# Ozone versus air exposure: serum polar metabolites in antibiotic-treated male C57BL/6J mice

Mice were given ampicillin, neomycin, metronidazole and vancomycin in their drinking water for two weeks, which strongly depletes gut bacteria. They then breathed 2 ppm ozone or ambient air for three hours, and serum was taken 24 hours later. Ozone is an oxidant gas that injures the airways, and the design asks how ozone's effects on blood chemistry depend on the microbiome.

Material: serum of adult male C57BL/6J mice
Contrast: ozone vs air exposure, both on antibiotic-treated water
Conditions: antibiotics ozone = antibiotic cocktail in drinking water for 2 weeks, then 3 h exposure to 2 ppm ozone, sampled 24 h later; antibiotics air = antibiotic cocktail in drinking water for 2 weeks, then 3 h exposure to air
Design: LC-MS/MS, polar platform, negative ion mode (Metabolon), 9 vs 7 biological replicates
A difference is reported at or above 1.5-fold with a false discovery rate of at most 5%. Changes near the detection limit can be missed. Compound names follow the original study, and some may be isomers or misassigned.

Of 87 compounds compared, 4 were higher and 4 lower in “antibiotics ozone” than in “antibiotics air”.

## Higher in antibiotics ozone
molecule,fold,replicates agreeing
2-Isopropylmalic acid,2.7-fold,6/7
PI 18:0_20:4,2-fold,9/9
UMP,2-fold,9/9
SM 18:1;O2/22:1 or SM 18:2;O2/22:0 or SM 16:1;O2/24:1 (tentative),1.7-fold,8/8

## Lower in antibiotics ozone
compound,fold,replicates agreeing
Ribose,2.9-fold,8/9
Pimelic acid,1.8-fold,9/9
Hypotaurine,1.6-fold,9/9
Aspartic acid,1.5-fold,8/9

Ribose shows the largest drop after ozone, and hypotaurine, pimelic acid and aspartic acid are also lower. UMP, an arachidonoyl phosphatidylinositol and a long-chain sphingomyelin rise, as does 2-isopropylmalic acid, a leucine-pathway intermediate that mammals do not synthesize.